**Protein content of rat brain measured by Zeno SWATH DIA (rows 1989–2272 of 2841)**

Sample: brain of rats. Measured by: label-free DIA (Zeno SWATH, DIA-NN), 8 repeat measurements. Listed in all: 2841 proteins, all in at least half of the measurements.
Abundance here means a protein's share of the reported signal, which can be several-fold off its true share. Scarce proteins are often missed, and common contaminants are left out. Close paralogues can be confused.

| gene | protein | abundance (ppm) | detected in |
| --- | --- | --- | --- |
| Coq5 | 2-methoxy-6-polyprenyl-1,4-benzoquinol methylase, mitochondrial | 31 | 8/8 |
| Mecr | Enoyl-[acyl-carrier-protein] reductase, mitochondrial | 31 | 8/8 |
| Ctnnbl1 | Beta-catenin-like protein 1 | 31 | 8/8 |
| Appl2 | DCC-interacting protein 13-beta | 31 | 8/8 |
| Prkra | Interferon-inducible double-stranded RNA-dependent protein kinase activator A | 31 | 8/8 |
| Nova1 | RNA-binding protein Nova-1 | 31 | 8/8 |
| Adgrb1 | Adhesion G protein-coupled receptor B1 | 31 | 8/8 |
| Bcl2l1 | Bcl-2-like protein 1 | 30 | 8/8 |
| Adgrl3 | Adhesion G protein-coupled receptor L3 | 30 | 8/8 |
| Kcnj4 | Inward rectifier potassium channel 4 | 30 | 8/8 |
| Cacna2d2 | Voltage-dependent calcium channel subunit alpha-2/delta-2 | 30 | 8/8 |
| Nherf2 | Na(+)/H(+) exchange regulatory cofactor NHE-RF2 | 30 | 8/8 |
| Pir | Pirin | 30 | 8/8 |
| Pbxip1 | Pre-B-cell leukemia transcription factor-interacting protein 1 | 30 | 8/8 |
| Dnajc10 | DnaJ homolog subfamily C member 10 | 30 | 8/8 |
| Ccdc47 | PAT complex subunit CCDC47 | 30 | 8/8 |
| Mrpl38 | Large ribosomal subunit protein mL38 | 30 | 8/8 |
| Commd5 | COMM domain-containing protein 5 | 30 | 8/8 |
| Rasgrf2 | Ras-specific guanine nucleotide-releasing factor 2 | 30 | 8/8 |
| Esyt1 | Extended synaptotagmin-1 | 30 | 8/8 |
| Tsks | Testis-specific serine kinase substrate | 30 | 4/8 |
| Taok1 | Serine/threonine-protein kinase TAO1 | 30 | 8/8 |
| Med23 | Mediator of RNA polymerase II transcription subunit 23 | 30 | 4/8 |
| Aadat | Kynurenine/alpha-aminoadipate aminotransferase, mitochondrial | 30 | 6/8 |
| Cdc42ep2 | Cdc42 effector protein 2 | 30 | 8/8 |
| Krt19 | Keratin, type I cytoskeletal 19 | 30 | 8/8 |
| Arhgef9 | Rho guanine nucleotide exchange factor 9 | 30 | 8/8 |
| Ephx1 | Epoxide hydrolase 1 | 30 | 8/8 |
| Chmp5 | Charged multivesicular body protein 5 | 29 | 7/8 |
| Stx17 | Syntaxin-17 | 29 | 8/8 |
| Agt | Angiotensinogen | 29 | 8/8 |
| Rab11fip1 | Rab11 family-interacting protein 1 | 29 | 7/8 |
| Ublcp1 | Ubiquitin-like domain-containing CTD phosphatase 1 | 29 | 8/8 |
| Chn1 | N-chimaerin | 29 | 8/8 |
| Copg2 | Coatomer subunit gamma-2 | 29 | 8/8 |
| Bax | Apoptosis regulator BAX | 29 | 8/8 |
| Vac14 | Protein VAC14 homolog | 29 | 8/8 |
| Rimbp2 | RIMS-binding protein 2 | 29 | 8/8 |
| Emd | Emerin | 29 | 8/8 |
| Scfd1 | Sec1 family domain-containing protein 1 | 29 | 8/8 |
| Ei24 | Etoposide-induced protein 2.4 homolog | 29 | 7/8 |
| Brox | BRO1 domain-containing protein BROX | 29 | 8/8 |
| Clcn5 | H(+)/Cl(-) exchange transporter 5 | 29 | 7/8 |
| Pcyt1a | Choline-phosphate cytidylyltransferase A | 29 | 8/8 |
| Stx6 | Syntaxin-6 | 29 | 8/8 |
| Niban2 | Protein Niban 2 | 29 | 8/8 |
| Nup93 | Nuclear pore complex protein Nup93 | 29 | 8/8 |
| Mvp | Major vault protein | 28 | 8/8 |
| Apoa4 | Apolipoprotein A-IV | 28 | 8/8 |
| Nlrx1 | NLR family member X1 | 28 | 8/8 |
| Cdh6 | Cadherin-6 | 28 | 8/8 |
| Mlycd | Malonyl-CoA decarboxylase, mitochondrial | 28 | 8/8 |
| Fnbp1l | Formin-binding protein 1-like | 28 | 8/8 |
| Marcksl1 | MARCKS-related protein | 28 | 8/8 |
| Fnta | Protein farnesyltransferase/geranylgeranyltransferase type-1 subunit alpha | 28 | 8/8 |
| Pycr2 | Pyrroline-5-carboxylate reductase 2 | 28 | 8/8 |
| Snap29 | Synaptosomal-associated protein 29 | 28 | 8/8 |
| Slc9a1 | Sodium/hydrogen exchanger 1 | 28 | 8/8 |
| Pom121 | Nuclear envelope pore membrane protein POM 121 | 28 | 7/8 |
| Urod | Uroporphyrinogen decarboxylase | 28 | 8/8 |
| Babam2 | BRISC and BRCA1-A complex member 2 | 28 | 8/8 |
| Bcam | Basal cell adhesion molecule | 28 | 8/8 |
| Edc4 | Enhancer of mRNA-decapping protein 4 | 28 | 8/8 |
| Adgrg1 | Adhesion G-protein coupled receptor G1 | 28 | 8/8 |
| Nadk2 | NAD kinase 2, mitochondrial | 28 | 8/8 |
| Usp11 | Ubiquitin carboxyl-terminal hydrolase 11 | 27 | 8/8 |
| Zfr | Zinc finger RNA-binding protein | 27 | 8/8 |
| Habp4 | Intracellular hyaluronan-binding protein 4 | 27 | 8/8 |
| Dgkz | Diacylglycerol kinase zeta | 27 | 8/8 |
| Acap2 | Arf-GAP with coiled-coil, ANK repeat and PH domain-containing protein 2 | 27 | 8/8 |
| Mff | Mitochondrial fission factor | 27 | 8/8 |
| Cpped1 | Serine/threonine-protein phosphatase CPPED1 | 27 | 8/8 |
| Pfkfb1 | 6-phosphofructo-2-kinase/fructose-2,6-bisphosphatase 1 | 27 | 8/8 |
| Ace | Angiotensin-converting enzyme | 27 | 8/8 |
| Lgals9 | Galectin-9 | 27 | 8/8 |
| Cr1l | Complement component receptor 1-like protein | 27 | 8/8 |
| Prkag1 | 5'-AMP-activated protein kinase subunit gamma-1 | 27 | 8/8 |
| Vti1a | Vesicle transport through interaction with t-SNAREs homolog 1A | 27 | 8/8 |
| Tbce | Tubulin-specific chaperone E | 27 | 8/8 |
| Grm7 | Metabotropic glutamate receptor 7 | 27 | 8/8 |
| Igbp1 | Immunoglobulin-binding protein 1 | 27 | 8/8 |
| Ntrk3 | NT-3 growth factor receptor | 27 | 8/8 |
| Itpr2 | Inositol 1,4,5-trisphosphate-gated calcium channel ITPR2 | 27 | 7/8 |
| Ptp4a2 | Protein tyrosine phosphatase type IVA 2 | 27 | 8/8 |
| Tpr | Nucleoprotein TPR | 27 | 8/8 |
| Gmppa | Mannose-1-phosphate guanylyltransferase regulatory subunit alpha | 27 | 8/8 |
| Cyp19a1 | Aromatase | 27 | 6/8 |
| Pik3r4 | Phosphoinositide 3-kinase regulatory subunit 4 | 27 | 8/8 |
| Rab9a | Ras-related protein Rab-9A | 27 | 8/8 |
| Smarca4 | SWI/SNF-related matrix-associated actin-dependent regulator of chromatin subfamily A member 4 | 27 | 8/8 |
| Plbd2 | Putative phospholipase B-like 2 | 27 | 8/8 |
| Syt11 | Synaptotagmin-11 | 27 | 8/8 |
| Slc12a9 | Solute carrier family 12 member 9 | 27 | 8/8 |
| Pef1 | Peflin | 27 | 8/8 |
| Tsfm | Elongation factor Ts, mitochondrial | 27 | 8/8 |
| Msra | Mitochondrial peptide methionine sulfoxide reductase | 27 | 8/8 |
| Agrn | Agrin | 27 | 8/8 |
| Psph | Phosphoserine phosphatase | 27 | 8/8 |
| Magoh | Protein mago nashi homolog | 27 | 8/8 |
| Sult1d1 | Sulfotransferase 1 family member D1 | 27 | 8/8 |
| Wbp11 | WW domain-binding protein 11 | 27 | 8/8 |
| Naga | Alpha-N-acetylgalactosaminidase | 27 | 8/8 |
| Galm | Galactose mutarotase | 26 | 8/8 |
| Dnajc3 | DnaJ homolog subfamily C member 3 | 26 | 8/8 |
| P20762 | Ig gamma-2C chain C region | 26 | 6/8 |
| Spryd4 | SPRY domain-containing protein 4 | 26 | 8/8 |
| Copg1 | Coatomer subunit gamma-1 | 26 | 8/8 |
| Afg1l | AFG1-like ATPase | 26 | 8/8 |
| Becn1 | Beclin-1 | 26 | 8/8 |
| Arfgap3 | ADP-ribosylation factor GTPase-activating protein 3 | 26 | 8/8 |
| Fam98a | Protein FAM98A | 26 | 8/8 |
| Cp | Ceruloplasmin | 26 | 8/8 |
| Klc4 | Kinesin light chain 4 | 26 | 8/8 |
| Ggact | Gamma-glutamylaminecyclotransferase | 26 | 8/8 |
| Rasgrp2 | RAS guanyl-releasing protein 2 | 26 | 8/8 |
| Coro6 | Coronin-6 | 26 | 7/8 |
| Mlip | Muscular LMNA-interacting protein | 26 | 8/8 |
| Parva | Alpha-parvin | 26 | 8/8 |
| Afm | Afamin | 26 | 8/8 |
| Zranb2 | Zinc finger Ran-binding domain-containing protein 2 | 26 | 8/8 |
| Stam2 | Signal transducing adapter molecule 2 | 25 | 8/8 |
| Pde4b | 3',5'-cyclic-AMP phosphodiesterase 4B | 25 | 8/8 |
| Cog7 | Conserved oligomeric Golgi complex subunit 7 | 25 | 7/8 |
| Dhtkd1 | 2-oxoadipate dehydrogenase complex component E1 | 25 | 8/8 |
| Ttl | Tubulin--tyrosine ligase | 25 | 8/8 |
| Metap2 | Methionine aminopeptidase 2 | 25 | 8/8 |
| Magi2 | Membrane-associated guanylate kinase, WW and PDZ domain-containing protein 2 | 25 | 8/8 |
| Ndufaf7 | Protein arginine methyltransferase NDUFAF7, mitochondrial | 25 | 8/8 |
| Prph | Peripherin | 25 | 8/8 |
| Ssr4 | Translocon-associated protein subunit delta | 25 | 8/8 |
| Syt17 | Synaptotagmin-17 | 25 | 8/8 |
| Pcnp | PEST proteolytic signal-containing nuclear protein | 25 | 8/8 |
| Dkc1 | H/ACA ribonucleoprotein complex subunit DKC1 | 25 | 8/8 |
| Fn1 | Fibronectin | 25 | 8/8 |
| Bag5 | BAG family molecular chaperone regulator 5 | 25 | 8/8 |
| Atg7 | Ubiquitin-like modifier-activating enzyme ATG7 | 25 | 8/8 |
| Lztfl1 | Leucine zipper transcription factor-like protein 1 | 25 | 8/8 |
| Mvk | Mevalonate kinase | 25 | 8/8 |
| Cdc5l | Cell division cycle 5-like protein | 25 | 8/8 |
| Trappc2l | Trafficking protein particle complex subunit 2-like protein | 25 | 8/8 |
| Ppp2r2d | Serine/threonine-protein phosphatase 2A 55 kDa regulatory subunit B delta isoform | 25 | 8/8 |
| Srp54 | Signal recognition particle subunit SRP54 | 25 | 8/8 |
| Bcar1 | Breast cancer anti-estrogen resistance protein 1 | 25 | 7/8 |
| Top2a | DNA topoisomerase 2-alpha | 25 | 8/8 |
| Asl | Argininosuccinate lyase | 25 | 8/8 |
| Cdk5rap2 | CDK5 regulatory subunit-associated protein 2 | 25 | 7/8 |
| Timm10b | Mitochondrial import inner membrane translocase subunit Tim10 B | 25 | 8/8 |
| Bckdk | Branched-chain alpha-ketoacid dehydrogenase kinase | 24 | 8/8 |
| Ciapin1 | Anamorsin | 24 | 8/8 |
| Edf1 | Endothelial differentiation-related factor 1 | 24 | 8/8 |
| Hcn1 | Potassium/sodium hyperpolarization-activated cyclic nucleotide-gated channel 1 | 24 | 8/8 |
| Ralgapb | Ral GTPase-activating protein subunit beta | 24 | 8/8 |
| Cald1 | Non-muscle caldesmon | 24 | 8/8 |
| Vcam1 | Vascular cell adhesion protein 1 | 24 | 8/8 |
| Tmed7 | Transmembrane emp24 domain-containing protein 7 | 24 | 8/8 |
| Shfl | Shiftless antiviral inhibitor of ribosomal frameshifting protein homolog | 24 | 8/8 |
| Pank4 | 4'-phosphopantetheine phosphatase | 24 | 8/8 |
| Dmac2 | Distal membrane-arm assembly complex protein 2 | 24 | 8/8 |
| Aimp2 | Aminoacyl tRNA synthase complex-interacting multifunctional protein 2 | 24 | 8/8 |
| Cd82 | CD82 antigen | 24 | 8/8 |
| Nr3c1 | Glucocorticoid receptor | 24 | 7/8 |
| Dagla | Diacylglycerol lipase-alpha | 24 | 8/8 |
| Mrpl11 | Large ribosomal subunit protein uL11m | 24 | 8/8 |
| Pam | Peptidylglycine alpha-amidating monooxygenase | 24 | 8/8 |
| Pdcl3 | Phosducin-like protein 3 | 24 | 8/8 |
| Rab27a | Ras-related protein Rab-27A | 24 | 8/8 |
| Glyr1 | Cytokine-like nuclear factor N-PAC | 24 | 8/8 |
| Mob1a | MOB kinase activator 1A | 24 | 8/8 |
| Mprip | Myosin phosphatase Rho-interacting protein | 24 | 8/8 |
| Ctps2 | CTP synthase 2 | 24 | 8/8 |
| Eif2b3 | Translation initiation factor eIF2B subunit gamma | 24 | 8/8 |
| Babam1 | BRISC and BRCA1-A complex member 1 | 24 | 8/8 |
| Cbr4 | 3-oxoacyl-[acyl-carrier-protein] reductase | 23 | 8/8 |
| Slc12a4 | Solute carrier family 12 member 4 | 23 | 8/8 |
| Eps8 | Epidermal growth factor receptor kinase substrate 8 | 23 | 8/8 |
| Ubxn1 | UBX domain-containing protein 1 | 23 | 7/8 |
| Tbrg4 | FAST kinase domain-containing protein 4 | 23 | 8/8 |
| Dnph1 | 5-hydroxymethyl-dUMP N-hydrolase | 23 | 8/8 |
| Maip1 | m-AAA protease-interacting protein 1, mitochondrial | 23 | 8/8 |
| Itfg1 | T-cell immunomodulatory protein | 23 | 8/8 |
| Tpbg | Trophoblast glycoprotein | 23 | 8/8 |
| Nek7 | Serine/threonine-protein kinase Nek7 | 23 | 8/8 |
| Scg5 | Neuroendocrine protein 7B2 | 23 | 8/8 |
| Kcnc3 | Voltage-gated potassium channel KCNC3 | 23 | 8/8 |
| Ndel1 | Nuclear distribution protein nudE-like 1 | 23 | 8/8 |
| Wdr26 | WD repeat-containing protein 26 | 23 | 8/8 |
| Custos | Protein CUSTOS | 23 | 8/8 |
| Sncg | Gamma-synuclein | 23 | 8/8 |
| Ier3ip1 | Immediate early response 3-interacting protein 1 | 23 | 8/8 |
| Adissp | Adipose-secreted signaling protein | 23 | 8/8 |
| Ppm1g | Protein phosphatase 1G | 23 | 8/8 |
| Memo1 | Protein MEMO1 | 23 | 8/8 |
| Gc | Vitamin D-binding protein | 23 | 8/8 |
| Dhodh | Dihydroorotate dehydrogenase (quinone), mitochondrial | 23 | 7/8 |
| Grm5 | Metabotropic glutamate receptor 5 | 23 | 8/8 |
| Ptpn9 | Tyrosine-protein phosphatase non-receptor type 9 | 23 | 8/8 |
| Mrpl14 | Large ribosomal subunit protein uL14m | 23 | 8/8 |
| Eif1a | Eukaryotic translation initiation factor 1A | 23 | 8/8 |
| Gck | Hexokinase-4 | 23 | 4/8 |
| Erc1 | ELKS/Rab6-interacting/CAST family member 1 | 22 | 8/8 |
| Lamtor3 | Ragulator complex protein LAMTOR3 | 22 | 8/8 |
| Itm2b | Integral membrane protein 2B | 22 | 8/8 |
| Ttc19 | Tetratricopeptide repeat protein 19, mitochondrial | 22 | 8/8 |
| Mtmr12 | Myotubularin-related protein 12 | 22 | 8/8 |
| Rnf146 | E3 ubiquitin-protein ligase RNF146 | 22 | 7/8 |
| Nagk | N-acetyl-D-glucosamine kinase | 22 | 8/8 |
| Anxa1 | Annexin A1 | 22 | 8/8 |
| Npl | N-acetylneuraminate lyase | 22 | 8/8 |
| Dcps | m7GpppX diphosphatase | 22 | 8/8 |
| Dek | Protein DEK | 22 | 8/8 |
| Lin7b | Protein lin-7 homolog B | 22 | 4/8 |
| Ubtf | Nucleolar transcription factor 1 | 22 | 7/8 |
| Sipa1l1 | Signal-induced proliferation-associated 1-like protein 1 | 22 | 8/8 |
| Snf8 | Vacuolar-sorting protein SNF8 | 22 | 7/8 |
| Dusp15 | Dual specificity protein phosphatase 15 | 22 | 8/8 |
| Ift22 | Intraflagellar transport protein 22 homolog | 22 | 8/8 |
| Scyl1 | N-terminal kinase-like protein | 22 | 8/8 |
| Tor1aip1 | Torsin-1A-interacting protein 1 | 22 | 8/8 |
| Arfgap2 | ADP-ribosylation factor GTPase-activating protein 2 | 22 | 8/8 |
| Akap1 | A-kinase anchor protein 1, mitochondrial | 22 | 8/8 |
| Washc2 | WASH complex subunit 2 | 22 | 8/8 |
| Fbxo3 | F-box only protein 3 | 22 | 8/8 |
| Vps33a | Vacuolar protein sorting-associated protein 33A | 22 | 8/8 |
| Abca2 | ATP-binding cassette sub-family A member 2 | 22 | 8/8 |
| Stx4 | Syntaxin-4 | 22 | 8/8 |
| Abcb1 | ATP-dependent translocase ABCB1 | 22 | 8/8 |
| Kank2 | KN motif and ankyrin repeat domain-containing protein 2 | 22 | 7/8 |
| Fuca1 | Tissue alpha-L-fucosidase | 22 | 8/8 |
| Lrrfip2 | Leucine-rich repeat flightless-interacting protein 2 | 22 | 6/8 |
| Gipc2 | PDZ domain-containing protein GIPC2 | 22 | 8/8 |
| Pick1 | PRKCA-binding protein | 21 | 8/8 |
| Taok2 | Serine/threonine-protein kinase TAO2 | 21 | 8/8 |
| Hrg | Histidine-rich glycoprotein | 21 | 8/8 |
| Prps2 | Ribose-phosphate pyrophosphokinase 2 | 21 | 8/8 |
| Fbxl20 | F-box/LRR-repeat protein 20 | 21 | 8/8 |
| Tpmt | Thiopurine S-methyltransferase | 21 | 8/8 |
| Snx17 | Sorting nexin-17 | 21 | 8/8 |
| Tmlhe | Trimethyllysine dioxygenase, mitochondrial | 21 | 8/8 |
| Cdk17 | Cyclin-dependent kinase 17 | 21 | 8/8 |
| Dnah1 | Dynein axonemal heavy chain 1 | 21 | 7/8 |
| Lrrtm1 | Leucine-rich repeat transmembrane neuronal protein 1 | 21 | 8/8 |
| Chkb | Choline/ethanolamine kinase | 21 | 8/8 |
| Cdc42ep1 | Cdc42 effector protein 1 | 21 | 8/8 |
| Luzp1 | Leucine zipper protein 1 | 21 | 8/8 |
| Camsap2 | Calmodulin-regulated spectrin-associated protein 2 | 21 | 8/8 |
| Taco1 | Translational activator of cytochrome c oxidase 1 | 21 | 8/8 |
| Parp1 | Poly [ADP-ribose] polymerase 1 | 21 | 8/8 |
| Abcf3 | ATP-binding cassette sub-family F member 3 | 21 | 8/8 |
| Chd5 | Chromodomain-helicase-DNA-binding protein 5 | 21 | 8/8 |
| Ppp1r14a | Protein phosphatase 1 regulatory subunit 14A | 21 | 8/8 |
| Tes | Testin | 21 | 8/8 |
| Rnf123 | E3 ubiquitin-protein ligase RNF123 | 21 | 8/8 |
| Ric8a | Chaperone Ric-8A | 21 | 8/8 |
| Ube4a | Ubiquitin conjugation factor E4 A | 21 | 8/8 |
| Creb1 | Cyclic AMP-responsive element-binding protein 1 | 21 | 5/8 |
| Cfap418 | Cilia- and flagella-associated protein 418 | 21 | 8/8 |
| Oplah | 5-oxoprolinase | 21 | 8/8 |
| Nostrin | Nostrin | 21 | 4/8 |
| Lactb2 | Endoribonuclease LACTB2 | 20 | 8/8 |
| Cc2d1b | Coiled-coil and C2 domain-containing protein 1B | 20 | 8/8 |
| Aplp2 | Amyloid beta precursor like protein 2 | 20 | 8/8 |
| Plcg1 | 1-phosphatidylinositol 4,5-bisphosphate phosphodiesterase gamma-1 | 20 | 8/8 |
| Acad11 | Acyl-CoA dehydrogenase family member 11 | 20 | 5/8 |
| Pkn2 | Serine/threonine-protein kinase N2 | 20 | 4/8 |
| Ecsit | Evolutionarily conserved signaling intermediate in Toll pathway, mitochondrial | 20 | 8/8 |
| Pik3r1 | Phosphatidylinositol 3-kinase regulatory subunit alpha | 20 | 6/8 |
| Chm | Rab proteins geranylgeranyltransferase component A 1 | 20 | 8/8 |
| Rapgef3 | Rap guanine nucleotide exchange factor 3 | 20 | 8/8 |
| Slc25a25 | Mitochondrial adenyl nucleotide antiporter SLC25A25 | 20 | 8/8 |
| Prkd2 | Serine/threonine-protein kinase D2 | 20 | 8/8 |
| Washc1 | WASH complex subunit 1 | 20 | 8/8 |
| Cpt1b | Carnitine O-palmitoyltransferase 1, muscle isoform | 20 | 8/8 |
| Prkaa1 | 5'-AMP-activated protein kinase catalytic subunit alpha-1 | 20 | 8/8 |
| Eif2b5 | Translation initiation factor eIF2B subunit epsilon | 20 | 8/8 |
| Lrrc73 | Leucine-rich repeat-containing protein 73 | 20 | 8/8 |
| Pelo | Protein pelota homolog | 20 | 8/8 |
| Aacs | Acetoacetyl-CoA synthetase | 20 | 8/8 |
| Nrgn | Neurogranin | 20 | 8/8 |
| Rpl29 | Large ribosomal subunit protein eL29 | 20 | 6/8 |
| Acox1 | Peroxisomal acyl-coenzyme A oxidase 1 | 20 | 8/8 |
| Xkr4 | XK-related protein 4 | 20 | 7/8 |
| Aga | N(4)-(Beta-N-acetylglucosaminyl)-L-asparaginase | 20 | 6/8 |
| Mcrip1 | Mapk-regulated corepressor-interacting protein 1 | 20 | 8/8 |
| Tkfc | Triokinase/FMN cyclase | 20 | 8/8 |